## Proteome of rat hippocampus after infusion of artificial cerebrospinal fluid (1 to 477 of 1911)

Adult male Sprague-Dawley rats were anaesthetized with pentobarbital and given a bilateral infusion of 1 µl artificial cerebrospinal fluid into the dorsal hippocampus. The right hippocampus was dissected about an hour later and its proteins were measured by label-free LC-MS/MS. These animals are the vehicle controls for a study of how L-lactate, a metabolite that neurons can oxidize as fuel and that supports memory formation, acts on the hippocampus.

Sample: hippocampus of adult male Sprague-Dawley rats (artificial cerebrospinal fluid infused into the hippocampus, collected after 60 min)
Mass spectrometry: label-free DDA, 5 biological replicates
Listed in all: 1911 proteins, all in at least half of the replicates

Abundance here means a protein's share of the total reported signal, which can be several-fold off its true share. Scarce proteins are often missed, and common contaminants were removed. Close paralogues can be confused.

Actb [A0A0G2K3K2]: 4.9%; Mbp [P02688]: 3.4%; Atp1a3 [P06687]: 2.8%; Tubb2a [P85108]: 2.5%; LOC108351137 [M0R590]: 1.9%; Ywhaz [P63102]: 1.9%; Aldoa [P05065]: 1.7%; Basp1 [Q05175]: 1.6%; Tuba4a [Q5XIF6]: 1.4%; Atp5f1a [F1LP05]: 1.4%; Dpysl2 [P47942]: 1.4%; Hba-a2 [A0A0G2JSV6]: 1.3%; Sptan1 [A0A0G2JZ69]: 1.3%; Plp1 [P60203]: 1.2%; Eno1 [M0R5J4]: 1.1%; Hspa8 [P63018]: 1.1%; Syn1 [P09951]: 1.1%; Map2 [F1LNK0]: 1%; Hbb [P02091]: 0.91%; Cnp [P13233]: 0.84%; Pkm [P11980]: 0.82%; Atp5f1b [G3V6D3]: 0.8%.
Calm3 [P0DP31]: 0.8%; Gap43 [P07936]: 0.75%; Dnm1 [P21575]: 0.74%; Mdh2 [P04636]: 0.7%; Tuba1a [P68370]: 0.67%; Sptbn1 [A0A0G2K8W9]: 0.65%; Gfap [P47819]: 0.65%; Snca [P37377]: 0.62%; Map1a [A0A0G2K5C6]: 0.61%; Ckb [P07335]: 0.6%; Nsf [A0A0G2K6U1]: 0.53%; Nefl [P19527]: 0.53%; Alb [P02770]: 0.53%; Aco2 [Q9ER34]: 0.52%; Sptbn2 [F1MA36]: 0.51%; Uchl1 [Q00981]: 0.5%; Slc1a2 [P31596]: 0.5%; Slc25a4 [Q05962]: 0.48%; Tpi1 [P48500]: 0.47%; Ldhb [P42123]: 0.46%; Ywhah [P68511]: 0.45%; Mdh1 [O88989]: 0.45%.
Tubb4b [G3V7C6]: 0.45%; Hsp90aa1 [P82995]: 0.44%; Hist1h2bo [A0A0G2JXI9]: 0.44%; Cltc [F1M779]: 0.44%; Gnao1 [P59215]: 0.43%; Ppp3ca [P63329]: 0.42%; Atp1a2 [P06686]: 0.41%; Cfl1 [P45592]: 0.41%; Pebp1 [P31044]: 0.4%; Map1b [P15205]: 0.4%; Eno2 [P07323]: 0.39%; Hspd1 [P63039]: 0.38%; Ina [P23565]: 0.37%; Pgk1 [P16617]: 0.36%; Hk1 [P05708]: 0.36%; LOC100360413 [M0R757]: 0.35%; Ywhae [P62260]: 0.35%; H4c2 [P62804]: 0.35%; Mapt [F1LST4]: 0.33%; Cox4i1 [P10888]: 0.32%; Pacsin1 [Q9Z0W5]: 0.32%; Nrgn [Q04940]: 0.32%.
Syn2 [G3V733]: 0.32%; Ywhag [P61983]: 0.31%; Pgam1 [P25113]: 0.3%; Vamp2 [P63045]: 0.3%; Cend1 [Q5FVI4]: 0.29%; Cs [G3V936]: 0.28%; Atp6v1b2 [P62815]: 0.27%; Sncb [Q63754]: 0.27%; Cntn1 [Q63198]: 0.27%; Vdac1 [Q9Z2L0]: 0.25%; Synj1 [D4ABN3]: 0.25%; Tmsb4x [P62329]: 0.24%; Map6 [Q63560]: 0.24%; Got1 [P13221]: 0.23%; Glud1 [P10860]: 0.23%; Atp6v1a [D4A133]: 0.23%; Atp1a1 [P06685]: 0.23%; Rps27a [P62982]: 0.22%; Syp [P07825]: 0.22%; Gnb1 [P54311]: 0.21%; Stx1b [P61265]: 0.21%; Mt-co2 [P00406]: 0.21%.
LOC134480898 [A0A0G2K7M1]: 0.2%; Tpm3 [Q63610]: 0.2%; Tubb5 [P69897]: 0.2%; Slc25a3 [Q6IRH6]: 0.2%; Camk2b [F1LUE2]: 0.19%; Glul [P09606]: 0.19%; Got2 [P00507]: 0.18%; Tppp [A0A5H1ZRV3]: 0.18%; Ppia [P10111]: 0.18%; Atp2b3 [A0A0G2K9Q6]: 0.18%; Ldha [P04642]: 0.17%; Aldoc [A0A0G2K3Q6]: 0.17%; Bsn [G3V984]: 0.17%; Ank2 [A0A0G2K6R9]: 0.17%; Sod1 [P07632]: 0.17%; Hist1h2ak [D3ZVK7]: 0.17%; Map4 [A0A0G2JW88]: 0.17%; Atp6v1e1 [G3V7L8]: 0.17%; Hsp90ab1 [P34058]: 0.17%; Dync1h1 [M0R9X8]: 0.17%; Dlat [P08461]: 0.16%; Sh3gl2 [O35179]: 0.16%.
Ckmt1 [Q5BJT9]: 0.16%; Ap2b1 [P62944]: 0.16%; Syt1 [P21707]: 0.16%; Tkt [P50137]: 0.15%; Cox5a [P11240]: 0.15%; Sucla2 [F1LM47]: 0.15%; Hist1h1d [M0R7B4]: 0.15%; Atp6v0a1 [P25286]: 0.15%; Hspa9 [P48721]: 0.15%; Sept7 [F1LMC7]: 0.15%; Dld [Q6P6R2]: 0.15%; Stxbp1 [P61765]: 0.14%; Uba1 [Q5U300]: 0.14%; Hspe1 [P26772]: 0.14%; Rab3a [P63012]: 0.14%; Hnrnpr [Q566E4]: 0.14%; Cplx2 [P84087]: 0.14%; Camk2a [P11275]: 0.14%; Ncam1 [A0A0G2K0M8]: 0.14%; Hnrnpa2b1 [A7VJC2]: 0.14%; Oxr1 [A0A0G2K7Y2]: 0.14%; Nefh [F1LRZ7]: 0.14%.
Uqcrc2 [P32551]: 0.13%; Gdi1 [P50398]: 0.13%; Atp2b1 [P11505]: 0.13%; Pdia3 [A0A0H2UHM5]: 0.13%; Ywhab [P35213]: 0.13%; Sf3b2 [D3ZMS1]: 0.13%; Pdhb [A0A0G2KAM3]: 0.13%; Sirt2 [A0A0G2JWM2]: 0.13%; Hspa5 [P06761]: 0.12%; Pygb [G3V6Y6]: 0.12%; Hist2h3c2 [D3ZJ08]: 0.12%; Sfxn1 [Q63965]: 0.12%; Camkv [Q63092]: 0.12%; Park7 [O88767]: 0.12%; Nefm [P12839]: 0.12%; Rac1 [Q6RUV5]: 0.12%; Capzb [A0A0G2JYB1]: 0.12%; Cox5b [P12075]: 0.12%; Atp2a2 [P11507]: 0.12%; Ncdn [O35095]: 0.11%; Opcml [A0A0G2K657]: 0.11%; Ywhaq [P68255]: 0.11%.
Ndufs1 [Q66HF1]: 0.11%; Tnr [A0A096MJE6]: 0.11%; Dbn1 [A0A0H2UHL9]: 0.11%; Snap25 [P60881]: 0.11%; Pdha1 [P26284]: 0.11%; Plec [Q6S3A0]: 0.11%; RGD1306556 [A0A0G2JZ88]: 0.11%; Atp1b1 [P07340]: 0.11%; Amph [O08838]: 0.11%; Gpi [Q6P6V0]: 0.11%; Atp5pd [P31399]: 0.11%; Gria2 [G3V914]: 0.11%; Calr [P18418]: 0.11%; Ppp2r1a [Q5XI34]: 0.11%; Prdx6 [O35244]: 0.11%; Acat1 [P17764]: 0.1%; Atp6v1c1 [Q5FVI6]: 0.1%; Gpm6a [Q812E9]: 0.1%; Clta [P08081]: 0.1%; Wdr1 [Q5RKI0]: 0.1%; Immt [A0A0G2JVH4]: 0.1%; Dpysl5 [Q9JHU0]: 0.1%.
Prkcg [P63319]: 0.1%; Atp5pb [P19511]: 0.1%; Slc25a5 [Q09073]: 0.1%; ES1 protein homolog, mitochondrial (P56571): 0.1%; Ap2m1 [P84092]: 0.1%; Ap2a1 [D3ZUY8]: 0.097%; Crym [Q9QYU4]: 0.096%; Bin1 [O08839]: 0.096%; Cand1 [P97536]: 0.095%; Marcks [F1LMW7]: 0.095%; Cox6b1 [D3ZD09]: 0.094%; Vcp [P46462]: 0.094%; Add1 [A0A0G2JSM7]: 0.093%; Gdi2 [P50399]: 0.093%; Slc25a22 [A0A0G2K5L2]: 0.093%; Hspa4 [O88600]: 0.093%; Nme2 [P19804]: 0.092%; Stip1 [O35814]: 0.092%; Auh [F1LU71]: 0.091%; Taf3 [Q6QI09]: 0.091%; Atp5po [Q06647]: 0.091%; Actr3 [A0A0G2K1C0]: 0.091%.
Hnrnpk [Q5D059]: 0.09%; Cttn [D3ZGE6]: 0.09%; Pclo [Q9JKS6]: 0.089%; Cadm2 [Q1WIM2]: 0.089%; Hemoglobin subunit beta-2 (P11517): 0.089%; Tubb4a [B4F7C2]: 0.088%; Idh3a [F1LNF7]: 0.087%; Gda [Q9JKB7]: 0.086%; Cltb [P08082]: 0.085%; Bcan [G3V8G4]: 0.085%; Lsamp [Q62813]: 0.084%; Tubb3 [Q4QRB4]: 0.084%; Cct3 [Q6P502]: 0.083%; Srcin1 [Q9QXY2]: 0.082%; Psap [F7EPE0]: 0.081%; Tufm [P85834]: 0.081%; Arhgdia [Q5XI73]: 0.081%; Rtn4 [F1LQN3]: 0.081%; Atp6v0d1 [Q5M7T6]: 0.08%; Prdx2 [A0A0G2JSH9]: 0.08%; Cldn11 [Q6IRG7]: 0.08%; Cpne6 [D4ACG7]: 0.08%.
Uqcrc1 [Q68FY0]: 0.079%; Sdha [Q920L2]: 0.079%; Cntn2 [G3V758]: 0.079%; Epb41l3 [Q9JMB3]: 0.079%; Dpysl3 [Q62952]: 0.077%; Cycsl2 [D4A5L9]: 0.077%; Nptn [P97546]: 0.077%; Tf [A0A0G2QC06]: 0.077%; Idh3B [Q68FX0]: 0.076%; Ly6h [F1LNW6]: 0.076%; Cox6c2 [P11951]: 0.076%; Ndufa4 [B2RZD6]: 0.075%; Slc25a12 [F1LX07]: 0.075%; Aak1 [F1LRI7]: 0.074%; Atp5f1d [G3V7Y3]: 0.074%; Crmp1 [Q62950]: 0.073%; Rab1a [A0A0G2K235]: 0.072%; Gpd1 [O35077]: 0.072%; Stmn1 [P13668]: 0.072%; Dclk1 [A0A1W2Q6Q2]: 0.072%; Ube2n [Q9EQX9]: 0.072%; Sv2a [Q02563]: 0.071%.
Mapk1 [P63086]: 0.07%; Atp6v1h [A0A0G2K9J2]: 0.07%; Napg [A0A0G2K350]: 0.069%; Snap91 [Q05140]: 0.069%; Prdx1l1 [A0A0G2K3Z9]: 0.068%; Syngap1 [F1LQW8]: 0.068%; Dnm1l [O35303]: 0.067%; Coro1a [Q91ZN1]: 0.066%; Ndufa7 [A9UMV9]: 0.066%; Mog [Q63345]: 0.066%; Gls [P13264]: 0.066%; Phb1 [P67779]: 0.066%; Bcas1 [A0A0G2K079]: 0.065%; Myh10 [G3V9Y1]: 0.065%; Ptprz1 [F1LMY3]: 0.065%; Slc17a7 [Q62634]: 0.065%; Ndufv1 [Q5XIH3]: 0.065%; Hspa12a [D3ZC55]: 0.064%; Apoe [A0A0G2K151]: 0.064%; Atp2b2 [P11506]: 0.064%; Actn1 [Q6T487]: 0.063%; Hsph1 [Q66HA8]: 0.062%.
Pcsk1n [Q9QXU9]: 0.062%; Cyc1 [D3ZFQ8]: 0.061%, seen in 4 of 5; Baiap2 [Q6GMN2]: 0.061%; Npepps [F1M9V7]: 0.061%; Nme1 [Q05982]: 0.06%; Cct8 [D4ACB8]: 0.06%; Gnb2 [P54313]: 0.06%; Pfkp [P47860]: 0.06%; Vapa [Q9Z270]: 0.06%; Ca2 [P27139]: 0.06%; Canx [P35565]: 0.059%; Epb41l1 [A0A0G2K0F3]: 0.059%; Slc6a1 [P23978]: 0.058%; Ndufv2 [P19234]: 0.057%; Sgip1 [F1M1Y0]: 0.057%; Vsnl1 [P62762]: 0.057%; Tagln3 [A0A0G2K6I5]: 0.057%; Suclg1 [A0A0H2UHE1]: 0.057%; Ncan [G3V8R2]: 0.057%; Arf3 [A0A0G2K9H8]: 0.056%; Map2k1 [Q01986]: 0.056%; Sirpa [P97710]: 0.055%.
Stx1a [P32851]: 0.055%; Nrcam [A0A0G2K3Q5]: 0.055%; Fasn [P12785]: 0.054%; Palm [Q920Q0]: 0.054%; Taldo1 [Q9EQS0]: 0.054%; Sept5 [D3ZDH8]: 0.054%; Slc1a3 [G3V846]: 0.054%; Thy1 [P01830]: 0.054%; Ptms [P04550]: 0.052%; Actr2 [Q5M7U6]: 0.052%; Cadps [F1LLX6]: 0.052%; Vdac2 [P81155]: 0.052%; Asrgl1 [Q8VI04]: 0.052%; Ap2a2 [P18484]: 0.052%; Hsp90b1 [A0A0A0MY09]: 0.052%; Rab2a [P05712]: 0.051%; Ddt [P80254]: 0.051%; Uqcrfs1 [P20788]: 0.051%; Dtna [D4A772]: 0.051%; Slc3a2 [A0A0H2UHQ0]: 0.051%; Fscn1 [P85845]: 0.051%; Atp1b2 [Q5M9H4]: 0.051%.
Cct2 [Q5XIM9]: 0.051%; Napb [F8WFM2]: 0.051%; Eef2 [P05197]: 0.05%; Gstm7 [P08009]: 0.05%; Gja1 [P08050]: 0.05%; Igsf8 [A0A140TAA1]: 0.05%; Dctn1 [D4A8U7]: 0.05%; Phyhip [Q568Z9]: 0.049%; Ndufs3 [D3ZG43]: 0.049%; Hint1 [P62959]: 0.049%; Icam5 [D4A435]: 0.049%; Cap1 [Q08163]: 0.049%; Pcdh1 [A0A0G2K6T9]: 0.048%; Dbi [P11030]: 0.048%, seen in 4 of 5; Nckap1 [P55161]: 0.048%; Epb41l2 [D3ZDT1]: 0.048%; Txn [P11232]: 0.048%; Mt3 [P37361]: 0.048%; Pc [A0A0G2JTL5]: 0.047%; LOC100912599 [D3ZCZ9]: 0.047%; Dlg4 [P31016]: 0.047%; Usp5 [D3ZVQ0]: 0.047%.
Dctn2 [A0A0G2JUC7]: 0.047%; Ndrg2 [A0A0G2JSV0]: 0.046%; Add2 [F8WFS9]: 0.046%; Vdac3 [A0A0G2JSR0]: 0.046%; Ak1 [P39069]: 0.046%; Dnajc5 [P60905]: 0.045%; Rtn1 [Q64548]: 0.045%; Prdx5 [A0A0G2JSS8]: 0.045%, seen in 4 of 5; Cct4 [Q7TPB1]: 0.045%; Septin11 [B3GNI6]: 0.045%; Mag [G3V9B3]: 0.045%; Rab10 [Q5RKJ9]: 0.044%; Hnrnpl [F1LQ48]: 0.044%; Ppp3cb [P20651]: 0.044%; Gstm1 [P04905]: 0.043%; RGD1310819 [D3ZBU7]: 0.043%; Fh [P14408]: 0.043%; Lrba [A0A0G2JYI0]: 0.043%; Uqcrb [B2RYS2]: 0.043%; Actr1b [B2RYJ7]: 0.042%; Cadm3 [A0A0G2K872]: 0.042%; Ahcyl2 [D3ZWL6]: 0.042%.
Lasp1 [Q99MZ8]: 0.042%; Capza2 [Q3T1K5]: 0.041%; Abat [P50554]: 0.041%; Oxct1 [B2GV06]: 0.041%; Letm1 [Q5XIN6]: 0.04%; Dmxl2 [F1M3W5]: 0.04%; Pfkm [A0A0G2KBC7]: 0.04%; Psd3 [D4A2Q3]: 0.04%; Slc8a2 [P48768]: 0.04%; Rufy3 [Q5FVJ0]: 0.039%; Nherf1 [Q9JJ19]: 0.039%; Rap1b [Q62636]: 0.039%; Tomm70 [Q75Q39]: 0.039%; LOC103690005 [Q1RP74]: 0.039%; Cdc42 [Q8CFN2]: 0.038%; Ndufb10 [D4A0T0]: 0.038%; Atp6v1g2 [Q8R2H0]: 0.038%; Pgm1 [Q499Q4]: 0.038%; Tubb2b [Q3KRE8]: 0.038%; Pfn2 [D3ZDU5]: 0.037%; Myo5a [A0A0G2K4Y7]: 0.037%; Pcp4 [Q8CHN7]: 0.037%.
Eif5a [Q3T1J1]: 0.037%; Hapln1 [P03994]: 0.037%; Phf24 [D3ZB78]: 0.036%; Pfn1 [P62963]: 0.036%; Hpca [P84076]: 0.036%; Acly [G3V888]: 0.036%; Atp6v1d [Q6P503]: 0.036%; Cacng8 [F1M7K7]: 0.035%; LOC103694855 [Q62669]: 0.035%; Cyfip2 [A0A0G2JT63]: 0.035%; Atp8a1 [F1LUT4]: 0.035%; Mapre2 [M0R7M8]: 0.035%; Arpc4 [B2RZ72]: 0.035%; Tceal5 [M0RDJ7]: 0.035%; Dlst [G3V6P2]: 0.035%; Atp5pf [P21571]: 0.035%; Pcbp2 [Q6AYU5]: 0.035%; Mapre3 [Q5XIT1]: 0.034%; Uncharacterized protein (A0A0G2K4H3): 0.034%; Scrn1 [Q6AY84]: 0.034%; Cplx1 [P63041]: 0.034%; Phgdh [O08651]: 0.034%.
Elmo2 [G3V982]: 0.034%; Ttyh1 [P0C5X8]: 0.034%; Phb2 [Q5XIH7]: 0.034%; Psat1 [A0A0G2K931]: 0.034%; Aldh5a1 [G3V945]: 0.033%; Eef1g [Q68FR6]: 0.033%; Mtpn [P62775]: 0.033%; Opa1 [Q2TA68]: 0.033%; Scamp5 [A0A0G2K464]: 0.033%; Dlg2 [Q63622]: 0.033%; Pura [F1LPS8]: 0.033%; Vim [G3V8C3]: 0.033%; Rpl7 [B0K031]: 0.032%; Arpc1a [Q99PD4]: 0.032%; Cct7 [D4AC23]: 0.032%; Prkce [P09216]: 0.032%; Matr3 [A0A0G2JSR7]: 0.032%; Slc25a11 [G3V6H5]: 0.032%; LOC297568 [A0A0G2K926]: 0.032%; Plcb1 [P10687]: 0.032%; Prkcb [F1LS42]: 0.032%; Wdr7 [Q9ERH3]: 0.032%.
Hspa4l [F7F2F3]: 0.032%; Tcp1 [P28480]: 0.031%; Slc6a11 [P31647]: 0.031%; Caskin1 [D3ZE17]: 0.031%; Synpo [A0A0H2UHQ9]: 0.031%; Rab14 [B0BMW0]: 0.03%; LOC498555 [D4A4D5]: 0.03%; Rab7a [P09527]: 0.03%; Ndufs7 [Q5RJN0]: 0.03%; Hnrnpu [A0A0G2JZ52]: 0.03%; Impact [Q5GFD9]: 0.03%; Ppp1r9b [O35274]: 0.029%; Slc12a5 [Q63633]: 0.029%; Arpc2 [A0A0G2K9A2]: 0.029%; Ppp2cb [P62716]: 0.029%; Rps3a [P49242]: 0.029%; Cct6a [Q3MHS9]: 0.029%; Dpysl4 [F1LNT0]: 0.029%; Cisd1 [B0K020]: 0.029%; Pafah1b1 [P63004]: 0.028%; Sh3bgrl3 [B2RZ27]: 0.028%; Arpc3 [B2GV73]: 0.028%.
Sv2b [Q63564]: 0.028%; Myl6 [B2GV99]: 0.028%; LOC100360491 [D3ZRM9]: 0.028%; Tmod2 [P70566]: 0.028%; Ndufa10l1 [A0A1W2Q6F8]: 0.028%; Mobp [Q63327]: 0.028%; Clasp2 [A0A0G2JZM8]: 0.028%; Me3 [F1M5N4]: 0.028%; Tln2 [D3ZA84]: 0.028%; Arpc5 [Q4KLF8]: 0.028%; Cacna2d1 [D3ZKP9]: 0.027%; Purb [Q68A21]: 0.027%; Plppr4 [G3V864]: 0.027%; Ctnnb1 [A0A0G2JT93]: 0.027%; Gsn [Q68FP1]: 0.027%; LOC100363782 [G3V6H0]: 0.027%; Lgi1 [Q8K4Y5]: 0.027%; Atl1 [Q6PST4]: 0.027%; Coro1c [G3V624]: 0.027%; Tpt1 [P63029]: 0.027%; Prrt2 [D3ZFB6]: 0.027%; Akr1a1 [P51635]: 0.027%.
Sept8 [A0A0G2K7G7]: 0.026%; Cnrip1 [Q5M7A7]: 0.026%; Dbnl [Q9JHL4]: 0.026%; Atp5me [P29419]: 0.026%; Rap1gds1 [A0A0G2K1D2]: 0.026%; Cd81 [Q62745]: 0.026%, seen in 4 of 5; Kpnb1 [F2Z3Q8]: 0.026%; Npm1 [P13084]: 0.026%; Lmna [G3V8L3]: 0.026%; Impa1 [F1M978]: 0.026%; Ranbp1 [D4A2G9]: 0.026%; Nipsnap1 [G3V728]: 0.026%; Bsg [P26453]: 0.026%; Ube2v2 [A0A0G2JU07]: 0.025%; Cars [G3V9K0]: 0.025%.

The most abundant proteins are typical of brain tissue: cytoskeletal actin and tubulins, the neuronal sodium pump subunit ATP1A3, synaptic proteins such as synapsin-1 and alpha-synuclein, glycolytic enzymes, and myelin components (MBP, PLP1, CNP) from white-matter tracts. GFAP and the glutamate transporter SLC1A2 reflect astrocytes. Haemoglobin chains and albumin come from blood left in the tissue, because the brains were not perfused before dissection.